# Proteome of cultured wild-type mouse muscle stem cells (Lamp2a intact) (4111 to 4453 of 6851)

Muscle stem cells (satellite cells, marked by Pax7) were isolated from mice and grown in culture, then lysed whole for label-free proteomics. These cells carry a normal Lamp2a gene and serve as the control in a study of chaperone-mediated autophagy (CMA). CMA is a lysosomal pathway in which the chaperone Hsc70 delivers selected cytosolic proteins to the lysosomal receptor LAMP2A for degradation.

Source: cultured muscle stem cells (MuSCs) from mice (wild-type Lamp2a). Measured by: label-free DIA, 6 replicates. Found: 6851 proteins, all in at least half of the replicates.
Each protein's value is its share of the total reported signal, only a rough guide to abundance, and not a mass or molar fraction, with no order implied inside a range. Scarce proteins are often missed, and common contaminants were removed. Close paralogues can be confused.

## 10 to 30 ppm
Actin-binding LIM protein 3 (Ablim3)
Lysophosphatidic acid phosphatase type 6 (Acp6)
Malonate--CoA ligase ACSF3, mitochondrial (Acsf3)
Acireductone dioxygenase (Adi1)
1-acyl-sn-glycerol-3-phosphate acyltransferase alpha (Agpat1)
A-kinase anchor protein 12 (Akap12)
A-kinase anchor protein 8-like (Akap8l)
CD166 antigen (Alcam)
Delta-1-pyrroline-5-carboxylate dehydrogenase, mitochondrial (Aldh4a1)
tRNA (carboxymethyluridine(34)-5-O)-methyltransferase ALKBH8 (Alkbh8)
Alsin (Als2)
Mineralization regulator ANKH (Ankh)
Ankyrin repeat domain-containing protein 46 (Ankrd46)
AP-1 complex subunit sigma-2 (Ap1s2)
Brefeldin A-inhibited guanine nucleotide-exchange protein 1 (Arfgef1)
Rho guanine nucleotide exchange factor 25 (Arhgef25)
Rho guanine nucleotide exchange factor 5 (Arhgef5)
ADP-ribosylation factor-like protein 6 (Arl6)
Arylsulfatase B (Arsb)
Lipid droplet-regulating VLDL assembly factor AUP1 (Aup1)
Bcl2-associated agonist of cell death (Bad)
Protein BANP (Banp)
Branched-chain-amino-acid aminotransferase, mitochondrial (Bcat2)
Biogenesis of lysosome-related organelles complex 1 subunit 3 (Bloc1s3)
Bromodomain-containing protein 1 (Brd1)
BSD domain-containing protein 1 (Bsdc1)
Mitotic checkpoint serine/threonine-protein kinase BUB1 beta (Bub1b)
C2 domain-containing protein 5 (C2cd5)
Voltage-dependent L-type calcium channel subunit alpha-1S (Cacna1s)
Voltage-dependent L-type calcium channel subunit beta-1 (Cacnb1)
Carbonyl reductase [NADPH] 3 (Cbr3)
Coiled-coil domain-containing protein 102A (Ccdc102a)
Platelet glycoprotein 4 (Cd36)
Serine/threonine-protein kinase MRCK alpha (Cdc42bpa)
Cdc42 effector protein 4 (Cdc42ep4)
Sororin (Cdca5)
Cyclin-dependent kinase 12 (Cdk12)
Histone H3-like centromeric protein A (Cenpa)
Centrosomal protein of 170 kDa protein B (Cep170b)
Centrin-2 (Cetn2)
Chromodomain-helicase-DNA-binding protein 1 (Chd1)
Chromodomain-helicase-DNA-binding protein 1-like (Chd1l)
Chromatin accessibility complex protein 1 (Chrac1)
Acetylcholine receptor subunit delta (Chrnd)
CDGSH iron-sulfur domain-containing protein 2 (Cisd2)
Citramalyl-CoA lyase, mitochondrial (Clybl)
CCR4-NOT transcription complex subunit 4 (Cnot4)
CCR4-NOT transcription complex subunit 9 (Cnot9)
Conserved oligomeric Golgi complex subunit 5 (Cog5)
Collagen alpha-1(XXIV) chain (Col24a1)
Cartilage oligomeric matrix protein (Comp)
Cytochrome c oxidase subunit 7C, mitochondrial (Cox7c)
CBP80/20-dependent translation initiation factor (Ctif)
Pro-cathepsin H (Ctsh)
Coxsackievirus and adenovirus receptor homolog (Cxadr)
Cytochrome b-245 chaperone 1 (Cybc1)
DDB1- and CUL4-associated factor 5 (Dcaf5)
Epithelial discoidin domain-containing receptor 1 (Ddr1)
ATP-dependent DNA helicase DDX11 (Ddx11)
DENN domain-containing protein 2A (Dennd2a)
Derlin-1 (Derl1)
Diacylglycerol O-acyltransferase 1 (Dgat1)
7-dehydrocholesterol reductase (Dhcr7)
Dehydrogenase/reductase SDR family member 13 (Dhrs13)
Putative ATP-dependent RNA helicase DHX57 (Dhx57)
Protein diaphanous homolog 1 (Diaph1)
Dipeptidyl peptidase 2 (Dpp7)
Kinetochore-associated protein DSN1 homolog (Dsn1)
Cytoplasmic dynein 2 light intermediate chain 1 (Dync2li1)
Dynein light chain 2, cytoplasmic (Dynll2)
Transcription factor E2F4 (E2f4)
Enoyl-CoA delta isomerase 2 (Eci2)
Protein ECT2 (Ect2)
EEF1A lysine methyltransferase 4 (Eef1akmt4)
Ephrin-B1 (Efnb1)
Ephrin-B2 (Efnb2)
Histone-lysine N-methyltransferase EHMT1 (Ehmt1)
Elongin-A (Eloa)
Elongator complex protein 5 (Elp5)
ER membrane protein complex subunit 10 (Emc10)
Echinoderm microtubule-associated protein-like 3 (Eml3)
BRCA2-interacting transcriptional repressor EMSY (Emsy)
Transcription and mRNA export factor ENY2 (Eny2)
Ephrin type-A receptor 1 (Epha1)
ETS domain-containing transcription factor ERF (Erf)
Endoplasmic reticulum-Golgi intermediate compartment protein 2 (Ergic2)
ERO1-like protein alpha (Ero1a)
Exonuclease 3'-5' domain-containing protein 2 (Exd2)
Exocyst complex component 1 (Exoc1)
Exocyst complex component 8 (Exoc8)
Acyl-CoA 6-desaturase (Fads2)
Fumarylacetoacetase (Fah)
Protein FAM210A (Fam210a)
Fibulin-1 (Fbln1)
F-box only protein 38 (Fbxo38)
Filamin A-interacting protein 1-like (Filip1l)
Ketosamine-3-kinase (Fn3krp)
Protein FRA10AC1 homolog (Fra10ac1)
Frizzled-2 (Fzd2)
Galactocerebrosidase (Galc)
Gigaxonin (Gan)
GRIP and coiled-coil domain-containing protein 2 (Gcc2)
Intron Large complex component GCFC2 (Gcfc2)
Gem-associated protein 8 (Gemin8)
ADP-ribosylation factor-binding protein GGA3 (Gga3)
Vitamin K-dependent gamma-carboxylase (Ggcx)
Gamma-glutamyl hydrolase (Ggh)
ARF GTPase-activating protein GIT2 (Git2)
Alpha-galactosidase A (Gla)
Mannose-1-phosphate guanylyltransferase regulatory subunit alpha (Gmppa)
GMP reductase 2 (Gmpr2)
G patch domain-containing protein 11 (Gpatch11)
G protein pathway suppressor 2 (Gps2)
Protein C10 (Grcc10)
Histidine--tRNA ligase, mitochondrial (Hars2)
HAUS augmin-like complex subunit 7 (Haus7)
Haloacid dehalogenase-like hydrolase domain-containing 5 (Hdhd5)
E3 ubiquitin-protein ligase HERC2 (Herc2)
Heparan-alpha-glucosaminide N-acetyltransferase (Hgsnat)
Hypoxia-inducible factor 1-alpha inhibitor (Hif1an)
High mobility group protein 20A (Hmg20a)
Interferon-induced transmembrane protein 3 (Ifitm3)
Intraflagellar transport protein 172 homolog (Ift172)
Insulin-like growth factor 1 receptor (Igf1r)
Insulin-like growth factor-binding protein 3 (Igfbp3)
Integrator complex subunit 10 (Ints10)
Integrator complex subunit 4 (Ints4)
Integrator complex subunit 6 (Ints6)
Iron-sulfur cluster assembly 2 homolog, mitochondrial (Isca2)
Inositol 1,4,5-trisphosphate receptor-interacting protein (Itprip)
Potassium voltage-gated channel subfamily KQT member 4 (Kcnq4)
BTB/POZ domain-containing adapter for CUL3-mediated RhoA degradation protein 3 (Kctd10)
BTB/POZ domain-containing protein KCTD5 (Kctd5)
Kinesin-like protein KIF20B (Kif20b)
Kelch-like protein 9 (Klhl9)
Small kinetochore-associated protein (Knstrn)
Protein KRI1 homolog (Kri1)
Laminin subunit alpha-2 (Lama2)
Ragulator complex protein LAMTOR2 (Lamtor2)
LIM domain-binding protein 1 (Ldb1)
Leukocyte receptor cluster member 8 homolog (Leng8)
DNA ligase 4 (Lig4)
LIM domain-containing protein 1 (Limd1)
Protein lin-7 homolog C (Lin7c)
Leucine-rich repeat and calponin homology domain-containing protein 2 (Lrch2)
Leucine-rich repeat-containing protein 57 (Lrrc57)
Acyl-protein thioesterase 2 (Lypla2)
Leucine zipper transcription factor-like protein 1 (Lztfl1)
m-AAA protease-interacting protein 1, mitochondrial (Maip1)
Alpha-mannosidase 2C1 (Man2c1)
Beta-mannosidase (Manba)
Dual specificity mitogen-activated protein kinase kinase 6 (Map2k6)
Mitogen-activated protein kinase kinase kinase kinase 5 (Map4k5)
Mitogen-activated protein kinase 7 (Mapk7)
Mitogen-activated protein kinase 8 (Mapk8)
MAP kinase-activated protein kinase 2 (Mapkapk2)
MAU2 chromatid cohesion factor homolog (Mau2)
Malignant T-cell-amplified sequence 2 (Mcts2)
Mediator of RNA polymerase II transcription subunit 19 (Med19)
Mediator of RNA polymerase II transcription subunit 20 (Med20)
Mediator of RNA polymerase II transcription subunit 26 (Med26)
Alpha-1,6-mannosyl-glycoprotein 2-beta-N-acetylglucosaminyltransferase (Mgat2)
[F-actin]-monooxygenase MICAL2 (Mical2)
Ubiquitin carboxyl-terminal hydrolase MINDY-3 (Mindy3)
Muskelin (Mkln1)
DNA mismatch repair protein Mlh1 (Mlh1)
Mannose-P-dolichol utilization defect 1 protein (Mpdu1)
3-mercaptopyruvate sulfurtransferase (Mpst)
rRNA methyltransferase 3, mitochondrial (Mrm3)
Large ribosomal subunit protein mL39 (Mrpl39)
Large ribosomal subunit protein mL42 (Mrpl42)
Large ribosomal subunit protein mL44 (Mrpl44)
Large ribosomal subunit protein mL48 (Mrpl48)
Large ribosomal subunit protein mL49 (Mrpl49)
Large ribosomal subunit protein mL53 (Mrpl53)
Small ribosomal subunit protein mS27 (Mrps27)
Myocardin-related transcription factor B (Mrtfb)
Mitochondrial fission regulator 1 (Mtfr1)
Myotubularin-related protein 10 (Mtmr10)
Mitochondrial transcription rescue factor 1 (Mtres1)
Unconventional myosin-VI (Myo6)
ATP-dependent (S)-NAD(P)H-hydrate dehydratase (Naxd)
Condensin-2 complex subunit G2 (Ncapg2)
Condensin-2 complex subunit H2 (Ncaph2)
Nuclear distribution protein nudE homolog 1 (Nde1)
NADH dehydrogenase [ubiquinone] 1 alpha subcomplex subunit 3 (Ndufa3)
NADH dehydrogenase [ubiquinone] 1 alpha subcomplex subunit 5 (Ndufa5)
NADH dehydrogenase [ubiquinone] 1 subunit C2 (Ndufc2)
NF-kappa-B inhibitor beta (Nfkbib)
Nuclear transcription factor Y subunit alpha (Nfya)
Nucleoside diphosphate kinase homolog 7 (Nme7)
Nitric oxide-associated protein 1 (Noa1)
Protein FAN (Nsmaf)
Non-structural maintenance of chromosomes element 3 homolog (Nsmce3)
Cytosolic 5'-nucleotidase 3A (Nt5c3a)
5'-nucleotidase domain-containing protein 1 (Nt5dc1)
Cancer-related nucleoside-triphosphatase homolog (Ntpcr)
Acyl-coenzyme A diphosphatase NUDT19 (Nudt19)
Nucleolar and spindle-associated protein 1 (Nusap1)
2-oxoglutarate and iron-dependent oxygenase domain-containing protein 3 (Ogfod3)
N-glycosylase/DNA lyase (Ogg1)
Protein OS-9 (Os9)
Oligosaccharyltransferase complex subunit OSTC (Ostc)
Endoplasmic reticulum protein SC65 (P3h4)
Protein-arginine deiminase type-2 (Padi2)
Palmdelphin (Palmd)
Partitioning defective 3 homolog (Pard3)
Polycomb group RING finger protein 2 (Pcgf2/Bmi1)
PCNA-associated factor (Pclaf)
Protein-L-isoaspartate O-methyltransferase domain-containing protein 1 (Pcmtd1)
Procollagen C-endopeptidase enhancer 1 (Pcolce)
3',5'-cyclic-AMP phosphodiesterase 4D (Pde4d)
[Pyruvate dehydrogenase [acetyl-transferring]]-phosphatase 1, mitochondrial (Pdp1)
Pyruvate dehydrogenase phosphatase regulatory subunit, mitochondrial (Pdpr)
Retrotransposon-derived protein PEG10 (Peg10)
Prefoldin subunit 1 (Pfdn1)
Prefoldin subunit 6 (Pfdn6)
CDP-diacylglycerol--glycerol-3-phosphate 3-phosphatidyltransferase, mitochondrial (Pgs1)
PHD finger protein 10 (Phf10)
Phosphorylase b kinase regulatory subunit beta (Phkb)
Phosphoinositide 3-kinase regulatory subunit 4 (Pik3r4)
Phosphatidylinositol 5-phosphate 4-kinase type-2 beta (Pip4k2b)
PITH domain-containing protein 1 (Pithd1)
Plasminogen receptor (KT) (Plgrkt)
POU domain, class 2, transcription factor 1 (Pou2f1)
Protoporphyrinogen oxidase (Ppox)
Protein phosphatase 1 regulatory subunit 14C (Ppp1r14c)
Serine/threonine-protein phosphatase 6 catalytic subunit (Ppp6c)
Protein kinase C alpha type (Prkca)
26S proteasome non-ATPase regulatory subunit 10 (Psmd10)
Prostaglandin E synthase 2 (Ptges2)
Prostate tumor-overexpressed gene 1 protein homolog (Ptov1)
tRNA pseudouridine synthase-like 1 (Pusl1)
PWWP domain-containing protein 2B (Pwwp2b)
Splicing factor C9orf78 homolog (Q3TQI7)
Ashwin (Q922M7)
Ras-related protein Rab-8A (Rab8a)
Ras-related protein Rab-8B (Rab8b)
Rab GTPase-binding effector protein 1 (Rabep1)
Guanine nucleotide exchange factor MSS4 (Rabif)
Cell cycle checkpoint protein RAD17 (Rad17)
E3 ubiquitin-protein ligase RAD18 (Rad18)
Cell cycle checkpoint control protein RAD9A (Rad9a)
RNA-binding protein 20 (Rbm20)
Retinol dehydrogenase 13 (Rdh13)
REFSEQ:XP_585019
All-trans-retinol 13,14-reductase (Retsat)
Riboflavin kinase (Rfk)
MHC class II regulatory factor RFX1 (Rfx1)
Regulator of G-protein signaling 12 (Rgs12)
Receptor-interacting serine/threonine-protein kinase 1 (Ripk1)
Ribonuclease H2 subunit B (Rnaseh2b)
E3 ubiquitin-protein ligase RNF114 (Rnf114)
Ribosomal protein S6 kinase alpha-4 (Rps6ka4)
Serine/Arginine-related protein 53 (Rsrc1)
RING1 and YY1-binding protein (Rybp)
Protein Smaug homolog 2 (Samd4b)
Histone deacetylase complex subunit SAP130 (Sap130)
Secretory carrier-associated membrane protein 4 (Scamp4)
Sodium channel modifier 1 (Scnm1)
Stromal cell-derived factor 2 (Sdf2)
Sentrin-specific protease 7 (Senp7)
Histone-lysine N-methyltransferase SETD7 (Setd7)
Sideroflexin-2 (Sfxn2)
Beta-sarcoglycan (Sgcb)
SH3 domain-binding protein 2 (Sh3bp2)
E3 ubiquitin-protein ligase SIAH1A (Siah1a/Siah1b)
Serine/threonine-protein kinase SIK3 (Sik3)
Solute carrier family 12 member 9 (Slc12a9)
Peroxisomal membrane protein PMP34 (Slc25a17)
Glucose-6-phosphate exchanger SLC37A2 (Slc37a2)
Zinc transporter ZIP9 (Slc39a9)
Sodium bicarbonate cotransporter 3 (Slc4a7)
Probable RNA polymerase II nuclear localization protein SLC7A6OS (Slc7a6os)
Pre-mRNA-splicing factor SLU7 (Slu7)
Essential MCU regulator, mitochondrial (Smdt1)
Sphingomyelin phosphodiesterase (Smpd1)
Transcription factor Sp1 (Sp1)
Transcription factor Sp3 (Sp3)
Spastin (Spast)
Kinetochore protein Spc24 (Spc24)
Spindlin interactor and repressor of chromatin-binding protein (Spindoc)
Single-stranded DNA-binding protein 3 (Ssbp3)
Stromal interaction molecule 2 (Stim2)
STE20/SPS1-related proline-alanine-rich protein kinase (Stk39)
Suppressor of fused homolog (Sufu)
Formylglycine-generating enzyme (Sumf1)
Pre-mRNA-splicing factor SYF2 (Syf2)
SUZ RNA-binding domain-containing (Szrd1)
TGF-beta-activated kinase 1 and MAP3K7-binding protein 2 (Tab2)
Transforming acidic coiled-coil-containing protein 1 (Tacc1)
Transcription initiation factor TFIID subunit 7 (Taf7)
Transport and Golgi organization 2 homolog (Tango2)
TBC1 domain family member 1 (Tbc1d1)
TBC1 domain family member 22A (Tbc1d22a)
Serine/threonine-protein kinase TBK1 (Tbk1)
Transcription elongation factor A protein-like 5 (Tceal5)
Transcription factor 7-like 2 (Tcf7l2)
Tyrosyl-DNA phosphodiesterase 1 (Tdp1)
Telomeric repeat-binding factor 2 (Terf2)
THAP domain-containing protein 11 (Thap11)
Threonine synthase-like 2 (Thnsl2)
TLE family member 5 (Tle5)
Transmembrane 9 superfamily member 1 (Tm9sf1)
Transmembrane protein 161A (Tmem161a)
Transmembrane protein 245 (Tmem245)
Transmembrane protein 33 (Tmem33)
Mechanosensitive cation channel TMEM63B (Tmem63b)
DNA topoisomerase 2-binding protein 1 (Topbp1)
Thiopurine S-methyltransferase (Tpmt)
Transcriptional-regulating factor 1 (Trerf1)
Tuberin (Tsc2)
TSC22 domain family protein 1 (Tsc22d1)
U5 small nuclear ribonucleoprotein TSSC4 (Tssc4)
Tetratricopeptide repeat protein 9A (Ttc9)
Thioredoxin-like protein 4A (Txnl4a)
Ubiquitin-associated domain-containing protein 1 (Ubac1)
Ubiquitin-like protein 4A (Ubl4a)
Ufm1-specific protease 2 (Ufsp2)
Ceramide glucosyltransferase (Ugcg)
Netrin receptor UNC5B (Unc5b)
Nucleolar pre-ribosomal-associated protein 1 (Urb1)
Unconventional prefoldin RPB5 interactor (Uri1)
Ubiquitin carboxyl-terminal hydrolase 3 (Usp3)
Probable U3 small nucleolar RNA-associated protein 11 (Utp11)
Vesicle-associated membrane protein 7 (Vamp7)
Transcription cofactor vestigial-like protein 4 (Vgll4)
Vacuolar protein sorting-associated protein 16 homolog (Vps16)
Serine/threonine-protein kinase VRK3 (Vrk3)
WASH complex subunit 5 (Washc5)
WD repeat-containing protein 19 (Wdr19)
Exportin-4 (Xpo4)
YY1-associated factor 2 (Yaf2)
Tyrosine-protein kinase Yes (Yes1)
Zinc finger protein ZFP2 (Zfp2)
Zinc finger protein-like 1 (Zfpl1)
Zinc finger CCCH-type with G patch domain-containing protein (Zgpat)
Zinc finger protein 281 (Znf281)
Zinc finger protein 330 (Znf330)
Zinc finger protein 385A (Znf385a)
Zinc finger protein 800 (Znf800)
NFX1-type zinc finger-containing protein 1 (Znfx1)
Zinc finger SWIM domain-containing protein 8 (Zswim8)